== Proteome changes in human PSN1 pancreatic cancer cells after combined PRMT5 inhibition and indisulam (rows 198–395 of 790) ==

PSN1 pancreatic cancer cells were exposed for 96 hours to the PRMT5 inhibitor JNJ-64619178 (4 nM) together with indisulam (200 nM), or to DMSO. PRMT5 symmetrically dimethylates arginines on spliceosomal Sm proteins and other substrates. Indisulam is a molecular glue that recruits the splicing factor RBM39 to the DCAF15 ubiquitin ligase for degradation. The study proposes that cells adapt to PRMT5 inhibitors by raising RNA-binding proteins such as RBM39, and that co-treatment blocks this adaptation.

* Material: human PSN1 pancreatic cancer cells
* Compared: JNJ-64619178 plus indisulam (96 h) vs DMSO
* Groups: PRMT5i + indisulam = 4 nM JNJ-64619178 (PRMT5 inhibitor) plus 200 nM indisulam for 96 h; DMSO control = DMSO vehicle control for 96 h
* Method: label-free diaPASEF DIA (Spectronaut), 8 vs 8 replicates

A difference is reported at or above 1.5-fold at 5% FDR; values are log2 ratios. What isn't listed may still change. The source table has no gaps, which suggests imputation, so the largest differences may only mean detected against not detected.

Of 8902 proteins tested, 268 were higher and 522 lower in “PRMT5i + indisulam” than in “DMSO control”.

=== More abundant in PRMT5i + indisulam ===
* MTUS1 [+0.8, 8/8 agree, q=1e-05]
* TFRC [+0.8, 8/8 agree, q=4e-06]
* CKS2 [+0.8, 8/8 agree, q=0.03]
* GALNT14 [+0.8, 8/8 agree, q=2e-05]
* SESTD1 [+0.8, 7/8 agree, q=0.004]
* FBXW11 [+0.8, 8/8 agree, q=3e-08]
* MDC1 [+0.8, 8/8 agree, q=4e-06]
* SPAG5 [+0.8, 8/8 agree, q=0.0005]
* ARHGAP19 [+0.8, 8/8 agree, q=0.0007]
* PPP2R2D [+0.8, 8/8 agree, q=4e-06]
* HSP90AA5P [+0.8, 7/8 agree, q=0.03]
* TSPAN8 [+0.8, 7/8 agree, q=0.03]
* IL1A [+0.8, 8/8 agree, q=0.0005]
* PLK1 [+0.8, 6/8 agree, q=0.02]
* GRAMD2B [+0.8, 8/8 agree, q=0.0003]
* AKR1B10 [+0.8, 8/8 agree, q=0.05]
* SAPCD2 [+0.8, 7/8 agree, q=0.02]
* LRR1 [+0.8, 8/8 agree, q=0.02]
* CENPF [+0.8, 7/8 agree, q=0.01]
* LCP1 [+0.8, 7/8 agree, q=0.05]
* ANKRD13B [+0.8, 8/8 agree, q=0.002]
* EPPK1 [+0.8, 8/8 agree, q=0.001]
* PGAP4 [+0.8, 8/8 agree, q=0.0007]
* UBE2C [+0.8, 6/8 agree, q=0.02]
* THBS1 [+0.8, 8/8 agree, q=0.01]
* CKAP2L [+0.8, 7/8 agree, q=0.02]
* AURKB [+0.8, 6/8 agree, q=0.02]
* HJURP [+0.8, 7/8 agree, q=0.02]
* GABARAPL2 [+0.8, 8/8 agree, q=0.004]
* POLE2 [+0.8, 8/8 agree, q=0.005]
* SLC35B1 [+0.8, 8/8 agree, q=6e-05]
* LGALSL [+0.8, 8/8 agree, q=0.0008]
* SELENBP1 [+0.8, 6/8 agree, q=0.03]
* ISCA1 [+0.8, 8/8 agree, q=0.005]
* LIPT1 [+0.8, 8/8 agree, q=0.003]
* PRC1 [+0.8, 7/8 agree, q=0.005]
* CHN1 [+0.8, 8/8 agree, q=0.001]
* SMTN [+0.8, 7/8 agree, q=0.03]
* CDC20 [+0.8, 6/8 agree, q=0.02]
* FKBP7 [+0.8, 8/8 agree, q=0.001]
* CCNB1 [+0.8, 6/8 agree, q=0.008]
* KIF2C [+0.8, 7/8 agree, q=0.02]
* CSNK2A1 [+0.8, 8/8 agree, q=1e-08]
* PBK [+0.8, 8/8 agree, q=0.0003]
* IPO8 [+0.8, 8/8 agree, q=0.0003]
* TARS2 [+0.7, 8/8 agree, q=2e-07]
* ARHGAP11A [+0.7, 8/8 agree, q=0.02]
* CREG1 [+0.7, 8/8 agree, q=0.003]
* SORBS2 [+0.7, 8/8 agree, q=0.02]
* AAR2 [+0.7, 8/8 agree, q=1e-06]
* SLC12A7 [+0.7, 8/8 agree, q=2e-05]
* NKTR [+0.7, 8/8 agree, q=7e-06]
* ST3GAL5 [+0.7, 8/8 agree, q=0.0004]
* CDCA8 [+0.7, 6/8 agree, q=0.02]
* RHOD [+0.7, 7/8 agree, q=0.04]
* CHST10 [+0.7, 7/8 agree, q=0.02]
* KLHL36 [+0.7, 8/8 agree, q=1e-05]
* NUSAP1 [+0.7, 7/8 agree, q=0.02]
* CLASRP [+0.7, 8/8 agree, q=2e-06]
* CNN3 [+0.7, 8/8 agree, q=2e-06]
* DEPDC1 [+0.7, 7/8 agree, q=0.01]
* TMEM268 [+0.7, 8/8 agree, q=0.002]
* LMCD1 [+0.7, 8/8 agree, q=0.01]
* ATP6AP2 [+0.7, 8/8 agree, q=0.001]
* NRP2 [+0.7, 7/8 agree, q=0.01]
* MAPK6 [+0.7, 8/8 agree, q=0.0004]
* LBH [+0.7, 7/8 agree, q=0.05]
* HTATSF1 [+0.7, 8/8 agree, q=6e-08]
* MAML2 [+0.7, 8/8 agree, q=0.04]
* BUB1B [+0.7, 8/8 agree, q=0.002]
* CDC7 [+0.7, 7/8 agree, q=0.05]
* SS18L2 [+0.7, 8/8 agree, q=0.008]
* LOXL2 [+0.7, 8/8 agree, q=0.01]
* FBXL12 [+0.7, 8/8 agree, q=0.002]
* SSNA1 [+0.7, 8/8 agree, q=0.01]
* RHOBTB3 [+0.7, 8/8 agree, q=0.04]
* BCL2L12 [+0.7, 8/8 agree, q=0.004]
* SGO2 [+0.7, 6/8 agree, q=0.05]
* LCOR [+0.7, 8/8 agree, q=0.0001]
* CDK1 [+0.7, 8/8 agree, q=0.003]
* B3GALT6 [+0.7, 8/8 agree, q=0.002]
* RTL8A [+0.7, 8/8 agree, q=0.03]
* RTL8C [+0.7, 8/8 agree, q=1e-05]
* RAD51AP1 [+0.7, 8/8 agree, q=0.02]
* IFIT1 [+0.7, 8/8 agree, q=0.0003]
* PHF19 [+0.7, 7/8 agree, q=0.003]
* NCBP2AS2 [+0.7, 8/8 agree, q=3e-05]
* FBXO41 [+0.7, 8/8 agree, q=0.004]
* KPNA2 [+0.7, 6/8 agree, q=0.02]
* TMEM59 [+0.7, 7/8 agree, q=0.02]
* KLK6 [+0.7, 7/8 agree, q=0.05]
* BRCA2 [+0.7, 8/8 agree, q=0.01]
* RELL1 [+0.7, 8/8 agree, q=0.0006]
* FAM3A [+0.7, 7/8 agree, q=0.02]
* INCENP [+0.7, 8/8 agree, q=0.009]
* RXRB [+0.7, 8/8 agree, q=3e-05]
* MRGBP [+0.7, 8/8 agree, q=0.002]
* FOXA1 [+0.7, 6/8 agree, q=0.03]
* CEP41 [+0.7, 8/8 agree, q=0.0005]

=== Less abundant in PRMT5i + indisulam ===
* RAB11FIP3 [-1.2, 7/8 agree, q=0.006]
* GLMP [-1.2, 8/8 agree, q=0.0004]
* SLC38A9 [-1.2, 8/8 agree, q=2e-05]
* DPYD [-1.2, 8/8 agree, q=3e-08]
* BMPR2 [-1.2, 8/8 agree, q=0.01]
* NT5C [-1.2, 8/8 agree, q=3e-09]
* AP5S1 [-1.2, 8/8 agree, q=0.0001]
* INHBE [-1.1, 6/8 agree, q=0.009]
* PNKP [-1.1, 8/8 agree, q=8e-08]
* EEF2KMT [-1.1, 8/8 agree, q=0.009]
* FDXR [-1.1, 8/8 agree, q=2e-08]
* RABL2A/RABL2B [-1.1, 8/8 agree, q=6e-06]
* NOX3 [-1.1, 6/8 agree, q=0.04]
* NAXD [-1.1, 8/8 agree, q=7e-05]
* PIGQ [-1.1, 8/8 agree, q=3e-05]
* EPS8L2 [-1.1, 8/8 agree, q=0.007]
* PCMTD2 [-1.1, 8/8 agree, q=8e-05]
* MX2 [-1.1, 8/8 agree, q=0.0002]
* ENDOV [-1.1, 8/8 agree, q=0.008]
* POLA1 [-1.1, 8/8 agree, q=4e-06]
* NT5E [-1.1, 8/8 agree, q=0.0005]
* SESN1 [-1.1, 7/8 agree, q=0.03]
* RETSAT [-1.1, 8/8 agree, q=5e-09]
* AFMID [-1.1, 8/8 agree, q=0.0001]
* MLXIPL [-1.1, 8/8 agree, q=1e-05]
* MTG1 [-1.1, 8/8 agree, q=8e-07]
* TMEM62 [-1.1, 8/8 agree, q=8e-05]
* UPP1 [-1.1, 8/8 agree, q=4e-07]
* EPHX2 [-1.1, 8/8 agree, q=0.002]
* CARD8 [-1.1, 7/8 agree, q=0.008]
* BBS7 [-1.1, 8/8 agree, q=0.0002]
* DPY19L4 [-1.1, 8/8 agree, q=0.001]
* FAM120C [-1.1, 8/8 agree, q=0.0002]
* DFFA [-1.1, 8/8 agree, q=5e-07]
* PRIMPOL [-1.1, 7/8 agree, q=0.01]
* POC1B [-1.1, 7/8 agree, q=0.009]
* KDELR3 [-1.1, 8/8 agree, q=0.002]
* NAAA [-1.1, 8/8 agree, q=4e-06]
* NMNAT1 [-1.1, 8/8 agree, q=3e-05]
* TPCN1 [-1.1, 8/8 agree, q=4e-05]
* BBS2 [-1.1, 8/8 agree, q=0.002]
* IRF3 [-1.1, 8/8 agree, q=2e-05]
* CFLAR [-1.1, 8/8 agree, q=0.0002]
* GPCPD1 [-1.1, 8/8 agree, q=1e-06]
* GALNS [-1.1, 8/8 agree, q=5e-05]
* SLC1A4 [-1.1, 8/8 agree, q=4e-07]
* HAGHL [-1.1, 8/8 agree, q=5e-05]
* GPR180 [-1.1, 8/8 agree, q=4e-06]
* AK3 [-1.1, 8/8 agree, q=1e-09]
* PTDSS2 [-1.0, 8/8 agree, q=8e-07]
* UQCC2 [-1.0, 8/8 agree, q=6e-07]
* FBXL6 [-1.0, 8/8 agree, q=0.002]
* COMTD1 [-1.0, 8/8 agree, q=2e-05]
* PYCR1 [-1.0, 8/8 agree, q=1e-07]
* PARP10 [-1.0, 8/8 agree, q=4e-06]
* CERS5 [-1.0, 8/8 agree, q=2e-05]
* UGGT2 [-1.0, 8/8 agree, q=2e-06]
* KNTC1 [-1.0, 8/8 agree, q=1e-08]
* CLUAP1 [-1.0, 7/8 agree, q=0.01]
* MYO1F [-1.0, 8/8 agree, q=0.0007]
* ATM [-1.0, 8/8 agree, q=5e-11]
* GTPBP2 [-1.0, 8/8 agree, q=4e-06]
* KIAA0319L [-1.0, 8/8 agree, q=4e-06]
* STX5 [-1.0, 8/8 agree, q=1e-08]
* TRIB3 [-1.0, 7/8 agree, q=0.008]
* HMGCL [-1.0, 8/8 agree, q=2e-06]
* ABCA6 [-1.0, 8/8 agree, q=8e-05]
* SLC43A1 [-1.0, 7/8 agree, q=0.002]
* SLC6A6 [-1.0, 8/8 agree, q=8e-07]
* MRC2 [-1.0, 8/8 agree, q=0.007]
* STAT2 [-1.0, 8/8 agree, q=3e-05]
* MINDY1 [-1.0, 8/8 agree, q=0.0001]
* FAH [-1.0, 8/8 agree, q=2e-05]
* SLC4A7 [-1.0, 8/8 agree, q=1e-06]
* IRAK4 [-1.0, 8/8 agree, q=0.0003]
* ARSA [-1.0, 7/8 agree, q=0.003]
* MFSD1 [-1.0, 8/8 agree, q=1e-05]
* IFT43 [-1.0, 6/8 agree, q=0.02]
* ASS1 [-1.0, 8/8 agree, q=0.0005]
* RGPD5 [-1.0, 8/8 agree, q=0.0001]
* GUF1 [-1.0, 8/8 agree, q=2e-08]
* SLFN5 [-1.0, 7/8 agree, q=0.02]
* CZIB [-1.0, 8/8 agree, q=5e-06]
* BICD1 [-1.0, 8/8 agree, q=3e-09]
* TRPM4 [-1.0, 8/8 agree, q=0.001]
* CENPI [-1.0, 8/8 agree, q=0.002]
* TMEM63A [-1.0, 8/8 agree, q=0.0008]
* CYB561A3 [-1.0, 8/8 agree, q=0.002]
* PEX1 [-1.0, 8/8 agree, q=5e-06]
* WDFY2 [-0.9, 8/8 agree, q=4e-06]
* MTRR [-0.9, 8/8 agree, q=4e-06]
* ZSWIM8 [-0.9, 8/8 agree, q=5e-08]
* TST [-0.9, 8/8 agree, q=5e-06]
* SYTL4 [-0.9, 8/8 agree, q=3e-06]
* GSTT1 [-0.9, 8/8 agree, q=3e-05]
* ZNF346 [-0.9, 8/8 agree, q=0.0002]
* FASTK [-0.9, 8/8 agree, q=0.0003]
* FPGS [-0.9, 8/8 agree, q=4e-07]
* FOXRED1 [-0.9, 8/8 agree, q=2e-08]